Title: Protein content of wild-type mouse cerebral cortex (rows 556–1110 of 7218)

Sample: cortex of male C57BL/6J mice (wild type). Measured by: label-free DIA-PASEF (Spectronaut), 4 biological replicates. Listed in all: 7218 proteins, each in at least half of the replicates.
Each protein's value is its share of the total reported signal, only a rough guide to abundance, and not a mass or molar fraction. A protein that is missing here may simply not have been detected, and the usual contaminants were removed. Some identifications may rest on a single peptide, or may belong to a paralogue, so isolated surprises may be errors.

Etfb [Q9DCW4]	0.03%
Hnrnpd [Q60668]	0.03%
Rpl27a [P14115]	0.03%
Lsamp [Q8BLK3]	0.03%
Cstb [Q62426]	0.03%
Rps3a [P97351]	0.03%
Ap3d1 [O54774]	0.03%
Cox6c [Q9CPQ1]	0.03%
Atp6v1h [Q8BVE3]	0.03%
Ap1b1 [O35643]	0.03%
Endod1 [Q8C522]	0.03%
Gnaz [O70443]	0.03%
L1cam [Q6PGJ3]	0.03%
Rps10 [P63325]	0.03%
Hnrnpc [Q9Z204]	0.03%
Ncan [P55066]	0.03%
Ppid [Q9CR16]	0.029%
Lancl2 [Q9JJK2]	0.029%
Acly [Q3V117]	0.029%
Samm50 [Q8BGH2]	0.029%
Tpm1 [E9Q456]	0.029%
Acyp1 [P56376]	0.029%
Tecr [Q9CY27]	0.029%
Wdr74 [Q8VCG3]	0.029%
Pcmt1 [P23506]	0.029%
Lxn [P70202]	0.029%
Ndufs8 [Q8K3J1]	0.029%
Fth1 [P09528]	0.029%
H4c1 [P62806]	0.029%
Pabpc1 [P29341]	0.029%
Ddx5 [Q61656]	0.029%
Get3 [O54984]	0.029%
Ranbp1 [P34022]	0.029%
Cbr1 [P48758]	0.029%
Ptpa [P58389]	0.029%
Nudt3 [Q9JI46]	0.029%
Hsph1 [Q61699]	0.029%
Rplp2 [P99027]	0.029%
Cct2 [P80314]	0.028%
Tom1l2 [Q5SRX1]	0.028%
Itpa [Q9D892]	0.028%
Por [P37040]	0.028%
Oxr1 [Q4KMM3]	0.028%
Anxa5 [P48036]	0.028%
Phgdh [Q61753]	0.028%
Dnaja1 [P63037]	0.028%
Dclk1 [Q9JLM8]	0.028%
Baiap2 [Q8BKX1]	0.028%
Ddx1 [Q91VR5]	0.028%
Cdh13 [Q9WTR5]	0.028%
Agk [Q9ESW4]	0.028%
Purb [O35295]	0.028%
Fh [P97807]	0.028%
Dync1li1 [Q8R1Q8]	0.028%
Kif5c [P28738]	0.028%
Atp2b3 [Q0VF55]	0.028%
Pip5k1c [F8WHW6]	0.028%
Ndufs6 [P52503]	0.028%
Tst [P52196]	0.028%
Oxct1 [Q9D0K2]	0.027%
Prkar2b [P31324]	0.027%
Cttn [Q60598]	0.027%
Sgip1 [Q8VD37]	0.027%
Arl6ip5 [Q8R5J9]	0.027%
Atp6v1f [Q9D1K2]	0.027%
Ppp2r2a [Q6P1F6]	0.027%
Npm1 [Q61937]	0.027%
Skp1 [Q9WTX5]	0.027%
Lgi1 [Q9JIA1]	0.027%
Pcsk1n [Q9QXV0]	0.027%
Mapk3 [Q63844]	0.027%
Atox1 [O08997]	0.026%
Tomm70 [Q9CZW5]	0.026%
Arf5 [P84084]	0.026%
Stx2 [Q3TJ55]	0.026%
Eloc [P83940]	0.026%
Gpr37l1 [Q99JG2]	0.026%
Rab5a [Q9CQD1]	0.026%
Sv2b [Q8BG39]	0.026%
Gm20431 [E9PY39]	0.026%
Gng12 [Q9DAS9]	0.026%
Sdhd [Q9CXV1]	0.026%
Ap1m2 [Q9WVP1]	0.026%
Atp6v1c1 [Q9Z1G3]	0.026%
Psmc1 [P62192]	0.026%
Naxe [Q8K4Z3]	0.026%
Nup210l [Q9D2F7]	0.026%
Tpp2 [Q64514]	0.026%
Add1 [F8WGR0]	0.026%
Rrbp1 [Q99PL5]	0.026%
Psma5 [Q9Z2U1]	0.026%
Hnrnpul2 [Q00PI9]	0.026%
Rock2 [F8VPK5]	0.026%
Nap1l4 [Q78ZA7]	0.026%
Lin7a [Q8JZS0]	0.026%
Capn2 [O08529]	0.026%
Atl1 [Q8BH66]	0.025%
Nrcam [A0A1W2P7Y9]	0.025%
Mpp2 [Q9WV34]	0.025%
Eef2 [P58252]	0.025%
H3-5/H3-3a [P02301]	0.025%
Cyfip2 [F6QD74]	0.025%
Trim2 [Q9ESN6]	0.025%
Hapln1 [Q9QUP5]	0.025%
Kcnab2 [P62482]	0.025%
Pfn1 [P62962]	0.025%
Apoa1 [Q00623]	0.025%
Cd47 [A0A2R8VK70]	0.025%
Rala [P63321]	0.025%
Alcam [E9Q3Q6]	0.025%
Ncam2 [O35136]	0.025%
Gpx4 [O70325]	0.025%
Cap1 [P40124]	0.025%
Aldh1l1 [Q8R0Y6]	0.025%
Asrgl1 [Q8C0M9]	0.025%
Gnaq [P21279]	0.025%
Pgd [Q9DCD0]	0.025%
Lmnb2 [P21619]	0.025%
Rab1b [Q9D1G1]	0.025%
Hspa4l [P48722]	0.025%
Sdhc [Q9CZB0]	0.025%
Gpd1 [P13707]	0.024%
Atp6v0c [P63082]	0.024%
Aldh6a1 [Q9EQ20]	0.024%
Rab18 [P35293]	0.024%
Naxd [Q9CZ42]	0.024%
Homer1 [Q9Z2Y3]	0.024%
Cox7b [P56393]	0.024%
Rpl22 [P67984]	0.024%
Prkca [Q4VA93]	0.024%
Prnp [P04925]	0.024%
Arpc3 [Q9JM76]	0.024%
Eef1b [O70251]	0.024%
Wdr7 [Q920I9]	0.024%
Dpysl4 [O35098]	0.024%
Mgst3 [Q9CPU4]	0.024%
Slc6a6 [O35316]	0.024%
Pde2a [Q5PR72]	0.024%
Nif3l1 [Q9EQ80]	0.024%
Plekho1 [Q9JIY0]	0.024%
Pde1b [Q01065]	0.024%
Gnb4 [P29387]	0.024%
Psma6 [Q9QUM9]	0.024%
Gria2 [P23819]	0.024%
Dhx9 [A0A087WPL5]	0.024%
Pccb [Q99MN9]	0.024%
Pcp4l1 [Q6W8Q3]	0.024%
Cspg5 [Q71M36]	0.024%
Dctn1 [O08788]	0.024%
Actr1a [P61164]	0.024%
Omg [Q63912]	0.024%
Ppa1 [Q9D819]	0.024%
Atp5pf [P97450]	0.024%
Fasn [P19096]	0.023%
Ndufa5 [Q9CPP6]	0.023%
Rps6 [P62754]	0.023%
Dpysl3 [E9PWE8]	0.023%
Ppp1r7 [Q3UM45]	0.023%
Ppp1r2 [Q9DCL8]	0.023%
Tmem65 [Q4VAE3]	0.023%
Rnpep [Q8VCT3]	0.023%
Tubal3 [Q3UX10]	0.023%
Camk2d [Q6PHZ2]	0.023%
Grb2 [Q60631]	0.023%
Rpl19 [P84099]	0.023%
Maoa [Q64133]	0.023%
Ptbp2 [Q91Z31]	0.023%
Psmd6 [Q99JI4]	0.023%
Scamp1 [Q8K021]	0.023%
Rpn2 [A2ACG7]	0.023%
Mtpn [P62774]	0.023%
Serpina1a/Serpina1c [P07758]	0.023%
Atp5o [A0A338P7G3]	0.023%, seen in 3 of 4
Rpl27 [P61358]	0.023%
Sv2c [Q69ZS6]	0.023%
Rpl5 [P47962]	0.023%
Rpl3 [P27659]	0.023%
Pitpna [P53810]	0.023%
Hebp1 [A0A140T8J4]	0.022%
Ncs1 [Q8BNY6]	0.022%
Ociad2 [Q9D8W7]	0.022%
Fxyd1 [Q9Z239]	0.022%
Ctsd [P18242]	0.022%
Eif4b [Q8BGD9]	0.022%
Vapb [Q9QY76]	0.022%
Atp5mj [P56379]	0.022%
Cct5 [P80316]	0.022%
Cplx1 [P63040]	0.022%
Ndufb8 [Q9D6J5]	0.022%
Mdm1 [Q9D067]	0.022%, seen in 3 of 4
Rpl15 [Q9CZM2]	0.022%
Gad1 [P48318]	0.022%
Capza1 [Q5RKN9]	0.022%
Dusp3 [Q9D7X3]	0.022%
Myef2 [Q8C854]	0.022%
Psmd1 [Q3TXS7]	0.022%
Add2 [Q9QYB8]	0.022%
Etfa [Q99LC5]	0.022%
Gprin1 [Q3UNH4]	0.022%
Dchs1 [E9PVD3]	0.022%
Pdxp [P60487]	0.022%
Yars [A2A7S7]	0.022%
Gak [Q99KY4]	0.022%
Kctd16 [Q5DTY9]	0.021%
Fus [P56959]	0.021%
Kiaa0513 [Q8R0A7]	0.021%
S100a1 [Q91V77]	0.021%
Dnm2 [P39054]	0.021%
Bpnt1 [Q9Z0S1]	0.021%
Brk1 [Q91VR8]	0.021%
Dnaja2 [Q9QYJ0]	0.021%
Slc30a3 [P97441]	0.021%
Lgalsl [Q8VED9]	0.021%
Epdr1 [Q99M71]	0.021%
Nptxr [E9PZM8]	0.021%
Zfp91 [Q62511]	0.021%
Ppfia1 [B2RXQ2]	0.021%
Acaa2 [Q8BWT1]	0.021%
Coro1c [Q9WUM4]	0.021%
Rab6a [P35279]	0.021%
Rap1a [P62835]	0.021%
Gm2663 [F6R7E8]	0.021%
Tspan2 [Q922J6]	0.021%
Pip4k2b [Q80XI4]	0.021%
Stx12 [Q9ER00]	0.021%
Eef1d [A0A0R4J1E2]	0.021%
Psmb4 [P99026]	0.021%
Kpnb1 [P70168]	0.021%
Esd [Q9R0P3]	0.021%
Ndrg3 [Q9QYF9]	0.021%
Mat2a [Q3THS6]	0.021%
Gng4 [P50153]	0.021%
Psmb1 [O09061]	0.021%
Fxyd6 [Q9D164]	0.021%
Ddb1 [Q3U1J4]	0.021%
Cops2 [P61202]	0.021%
Rgs6 [Q9Z2H2]	0.02%
Crip2 [Q9DCT8]	0.02%
Rab5b [P61021]	0.02%
Rpl7a [P12970]	0.02%
Map4 [P27546]	0.02%
Aldh7a1 [Q9DBF1]	0.02%
Ppib [P24369]	0.02%
Rida [P52760]	0.02%
Sars [Q8C483]	0.02%
Vps26b [Q8C0E2]	0.02%
Pip4k2a [O70172]	0.02%
Atp8a1 [P70704]	0.02%
Vat1l [Q80TB8]	0.02%
Rpn1 [Q91YQ5]	0.02%
Cotl1 [Q9CQI6]	0.02%
Me3 [Q8BMF3]	0.02%
Rab6b [P61294]	0.02%
Ncl [P09405]	0.02%
Plxna4 [Q80UG2]	0.02%
Kyat3 [Q71RI9]	0.02%
Park7 [Q99LX0]	0.02%
Khsrp [Q3U0V1]	0.02%
Calb1 [P12658]	0.02%
Nrxn3 [Q6P9K9]	0.02%
Rpl12 [P35979]	0.02%
Mapk10 [E9QN59]	0.02%
Ap3b2 [Q9JME5]	0.02%
Hdgfl2 [Q3UMU9]	0.02%
Gja1 [P23242]	0.02%
Rpl11 [Q9CXW4]	0.02%
Nnt [Q61941]	0.02%
Tubgcp6 [G5E8P0]	0.02%
Tuba8 [Q9JJZ2]	0.02%
RTRAF [Q9CQE8]	0.02%
Palm [A0A1W2P879]	0.02%
Nt5c [Q9JM14]	0.02%
Epb41l2 [O70318]	0.019%
Glod4 [Q9CPV4]	0.019%
Acat2 [Q8CAY6]	0.019%
Apoo [Q9DCZ4]	0.019%
Slc4a10 [Q5DTL9]	0.019%
Ppm1h [Q3UYC0]	0.019%
Cenpv [Q9CXS4]	0.019%
Naa30 [Q8CES0]	0.019%
Psma7 [Q9Z2U0]	0.019%
Rpl14 [Q9CR57]	0.019%
Prkar2a [A0A0A6YX73]	0.019%
Gsk3b [E9QAQ5]	0.019%
Wars1 [P32921]	0.019%
Ppa2 [Q91VM9]	0.019%
Agap2 [Q3UHD9]	0.019%
Hnrnpa0 [Q9CX86]	0.019%
Fis1 [Q9CQ92]	0.019%
Lap3 [Q9CPY7]	0.019%
Cpne5 [Q8JZW4]	0.019%
Rab35 [Q6PHN9]	0.019%
Ddx39b [Q9Z1N5]	0.019%
Plcb1 [Q9Z1B3]	0.019%
Tsn [Q62348]	0.019%
Ppp1r1b [Q60829]	0.019%
Rpl36a [P83882]	0.019%
Smim13 [E9Q942]	0.019%
Ctnnb1 [Q02248]	0.019%
Ndufa11 [G5E814]	0.019%
Cyb5a [P56395]	0.019%
Camk2g [A0A2I3BQP6]	0.019%
U2af2 [P26369]	0.019%
Ahcy [P50247]	0.018%
Cndp2 [Q9D1A2]	0.018%
Aco1 [P28271]	0.018%
Pcca [Q91ZA3]	0.018%
Chchd3 [D3Z0L4]	0.018%
Snap47 [Q8R570]	0.018%
Ube2m [P61082]	0.018%
Hnrnpr [Q8VHM5]	0.018%
Cse1l [Q9ERK4]	0.018%
Rps16 [P14131]	0.018%
Atp1b3 [P97370]	0.018%
Letm1 [Q9Z2I0]	0.018%
Rps7 [P62082]	0.018%
Col4a2 [P08122]	0.018%
Adam22 [Q9R1V6]	0.018%
Map1lc3a [Q91VR7]	0.018%
Echs1 [Q8BH95]	0.018%
Kif2a [E0CZ72]	0.018%
Cntnap2 [E9QNF7]	0.018%
Rab3c [P62823]	0.018%
Cept1 [Q8BGS7]	0.018%
Serbp1 [Q9CY58]	0.018%
Slc6a17 [Q8BJI1]	0.018%
Dlg3 [P70175]	0.018%
Ly6h [Q9WUC3]	0.018%
Rpl4 [Q9D8E6]	0.018%
Nt5dc3 [Q3UHB1]	0.018%
Sumo3 [Q9Z172]	0.018%
Gpd1l [Q3ULJ0]	0.018%
Psd3 [Q2PFD7]	0.018%
Taldo1 [Q93092]	0.018%
Gad2 [P48320]	0.018%
Arpp19 [P56212]	0.018%
Rps25 [P62852]	0.018%
Hibadh [Q99L13]	0.018%
Dpp10 [Q6NXK7]	0.018%
Tubb1 [A2AQ07]	0.018%
Arl3 [Q9WUL7]	0.018%
Vcan [E9PYH0]	0.018%
Ndufb3 [Q9CQZ6]	0.018%
Arhgap1 [A2AH25]	0.018%
Usp5 [P56399]	0.018%
H1-0 [P10922]	0.018%
Twf1 [Q91YR1]	0.018%
Csnk2b [P67871]	0.018%
Opa3 [Q505D7]	0.018%
Sfxn1 [Q99JR1]	0.018%
Ppme1 [Q8BVQ5]	0.018%
Ube2i [P63280]	0.018%
Gna11 [P21278]	0.018%
Ngef [Q8CHT1]	0.018%
Tmx3 [Q8BXZ1]	0.018%
Ctnna2 [Q61301]	0.018%
Rbmx [Q9WV02]	0.017%
Rpl23a [P62751]	0.017%
Ensa [P60840]	0.017%
Abr [Q5SSL4]	0.017%
Cops3 [O88543]	0.017%
Sidt1 [E9Q247]	0.017%
Pin1 [Q9QUR7]	0.017%
Cct8 [P42932]	0.017%
Rps19 [Q9CZX8]	0.017%
Nsfl1c [Q9CZ44]	0.017%
Cct4 [P80315]	0.017%
Pde1a [Q61481]	0.017%
Sgta [Q8BJU0]	0.017%
Glrx [Q9QUH0]	0.017%
Septin9 [Q80UG5]	0.017%
Prkcb [P68404]	0.017%
Add3 [Q9QYB5]	0.017%
Cpe [Q00493]	0.017%
Prps1 [Q9D7G0]	0.017%
Map1lc3b [Q9CQV6]	0.017%
Sult1a1 [P52840]	0.017%, seen in 3 of 4
Timm13 [P62075]	0.017%
Ugp2 [Q91ZJ5]	0.017%
Coro1b [Q9WUM3]	0.017%
Gm49601 [A0A338P6R8]	0.017%
Idh1 [O88844]	0.017%
Gk [Q64516]	0.017%
Blvra [Q9CY64]	0.017%
Rogdi [Q3TDK6]	0.017%
Pgm2l1 [Q8CAA7]	0.017%
Sec23a [Q01405]	0.017%
Phactr1 [Q2M3X8]	0.017%
Negr1 [Q80Z24]	0.017%
Mapre3 [Q6PER3]	0.017%
Pld3 [O35405]	0.017%
Abracl [Q4KML4]	0.017%
Pcbp1 [P60335]	0.017%
Rps8 [P62242]	0.017%
Kras [P32883]	0.017%
Stam [P70297]	0.017%
Hnrnpm [Q9D0E1]	0.017%
Cacna2d1 [O08532]	0.017%
Ppfia3 [P60469]	0.017%
Cul3 [Q9JLV5]	0.016%
Adk [P55264]	0.016%
Dynlrb1 [P62627]	0.016%
Cyp46a1 [Q9WVK8]	0.016%
Psmb6 [Q60692]	0.016%
Diaph1 [E9PV41]	0.016%
Atp6v1g2 [Q9WTT4]	0.016%
Elavl4 [Q61701]	0.016%
Dclk2 [Q6PGN3]	0.016%
Smap2 [Q7TN29]	0.016%
Aars1 [Q8BGQ7]	0.016%
Golga2 [E9PUQ5]	0.016%
Znf148 [Q61624]	0.016%
Rufy3 [Q9D394]	0.016%
Hibch [Q8QZS1]	0.016%
Hagh [Q99KB8]	0.016%
Dlg1 [E9Q9H0]	0.016%
Ube2k [P61087]	0.016%
Scai [Q8C8N2]	0.016%
Arl8a [Q8VEH3]	0.016%
Scn1b [P97952]	0.016%
St13 [Q99L47]	0.016%
Mpc2 [Q9D023]	0.016%
Wbp2 [P97765]	0.016%
Anxa7 [Q07076]	0.016%
Blmh [Q8R016]	0.016%
Ak4 [Q9WUR9]	0.016%
Iqsec1 [A0A1D5RM83]	0.016%
Elob [P62869]	0.016%
Gm49510 [A0A2R8W6I7]	0.016%
Mcu [Q3UMR5]	0.016%
Grin1 [A2AI21]	0.016%
Nceh1 [Q8BLF1]	0.016%
Gsto1 [O09131]	0.016%
Qdpr [Q8BVI4]	0.016%
Apoa2 [P09813]	0.016%
Ado [Q6PDY2]	0.015%
Kctd12 [Q6WVG3]	0.015%
Pdia6 [Q3TML0]	0.015%
Arf6 [P62331]	0.015%
Rpl32 [P62911]	0.015%
Plec [Q9QXS1]	0.015%
Fabp3 [P11404]	0.015%
Gng2 [P63213]	0.015%
Ppp2r5e [Q61151]	0.015%
Itpka [Q8R071]	0.015%
Crk [Q64010]	0.015%
Gng3 [P63216]	0.015%
Tra2b [P62996]	0.015%
Prxl2b [Q9DB60]	0.015%
Hsd17b12 [O70503]	0.015%
Lmna [P48678]	0.015%
H2ac21 [Q64522]	0.015%
Gdap1 [O88741]	0.015%
Dmxl2 [Q8BPN8]	0.015%
Mast4 [Q811L6]	0.015%
Slc44a1 [Q6X893]	0.015%
Nap1l1 [P28656]	0.015%
Ivd [Q9JHI5]	0.015%
Abi1 [Q8CBW3]	0.015%
Ahsa1 [Q8BK64]	0.015%
Psmc6 [P62334]	0.015%
Gucy1b1 [O54865]	0.015%
Psma1 [Q9R1P4]	0.015%
Pak3 [Q61036]	0.015%
Calb2 [Q08331]	0.015%
Sphkap [Q6NSW3]	0.015%
Eif3a [P23116]	0.015%
Psma3 [O70435]	0.015%
Cdh2 [P15116]	0.015%
Srr [Q9QZX7]	0.015%
Tubb6 [Q922F4]	0.015%
Vamp1 [Q62442]	0.015%
Ddx3x [Q62167]	0.015%
Ssb [P32067]	0.015%
Slc17a6 [Q8BLE7]	0.015%
Pdap1 [Q3UHX2]	0.015%
Rims1 [Q99NE5]	0.015%
Ociad1 [Q9CRD0]	0.015%
Me1 [P06801]	0.015%
Rps2 [P25444]	0.015%
Septin4 [P28661]	0.015%
Syngap1 [F6SEU4]	0.014%
Slc2a3 [P32037]	0.014%
Coro2b [Q8BH44]	0.014%
Cfl2 [P45591]	0.014%
Git1 [Q68FF6]	0.014%
Scn2a [B1AWN6]	0.014%
Cnrip1 [Q5M8N0]	0.014%
Gabrb2 [P63137]	0.014%
Map4k4 [A0A0A6YW53]	0.014%
Cd200 [O54901]	0.014%
Ak3 [Q9WTP7]	0.014%
Psmd2 [Q8VDM4]	0.014%
Caskin1 [Q6P9K8]	0.014%
Ptprd [Q64487]	0.014%
Atic [Q9CWJ9]	0.014%
Hsdl1 [Q8BTX9]	0.014%
Asah1 [Q9WV54]	0.014%
Ppp2r5d [Q7TNL5]	0.014%
Eci1 [P42125]	0.014%
Mtch1 [Q791T5]	0.014%
Kgd4 [Q9CQX8]	0.014%
Arl6ip1 [Q9JKW0]	0.014%
Oat [P29758]	0.014%
Rhob [P62746]	0.014%
Rgs7 [Q80XD3]	0.014%
Mtx2 [O88441]	0.014%
Dtd1 [Q9DD18]	0.014%
Ppm1a [P49443]	0.014%
Nars1 [Q8BP47]	0.014%
Hspa1b [P17879]	0.014%
Camk2n1 [Q6QWF9]	0.014%
Adap1 [E9PY16]	0.014%
Pgp [Q8CHP8]	0.014%
Rap2a [Q80ZJ1]	0.014%
Elobl [A6PWE0]	0.014%
Ralgapa2 [A3KGS3]	0.014%
Spr [Q91XH5]	0.014%
Cnih2 [O35089]	0.014%
Dbnl [Q62418]	0.014%
Pspc1 [Q8R326]	0.014%
Dnm3 [Q8BZ98]	0.014%
Acadl [A0A0R4J083]	0.014%
Anp32b [Q9EST5]	0.014%
Steap2 [Q8BWB6]	0.014%, seen in 3 of 4
Nlgn2 [Q69ZK9]	0.014%
Rps4x [P62702]	0.014%
Rps27l [Q6ZWY3]	0.014%
Cntnap1 [O54991]	0.014%
Pdcd5 [P56812]	0.014%
Bri3bp [Q8BXV2]	0.014%
Ddx39a [Q8VDW0]	0.014%
Rbm8a [Q9CWZ3]	0.014%
Ahcyl1 [Q80SW1]	0.014%
Scamp4 [Q9JKV5]	0.014%
Hexb [P20060]	0.014%
Lta4h [P24527]	0.014%
Paip1 [F6Y616]	0.014%
Flot2 [Q60634]	0.014%
Mtnd5 [P03921]	0.014%
Dnajc11 [Q5U458]	0.014%
Dad1 [P61804]	0.014%
Actr3b [Q641P0]	0.014%
Atcay [Q8BHE3]	0.014%
Rps29 [P62274]	0.013%
Gspt1 [Q8R050]	0.013%
Rpl10a [A0A3B2WBL1]	0.013%
Grm2 [Q14BI2]	0.013%
Cops6 [O88545]	0.013%
Gna13 [P27601]	0.013%
Ppm1e [Q80TL0]	0.013%
Rpl34 [Q9D1R9]	0.013%
Rpl21 [O09167]	0.013%
Twf2 [Q9Z0P5]	0.013%
Cask [O70589]	0.013%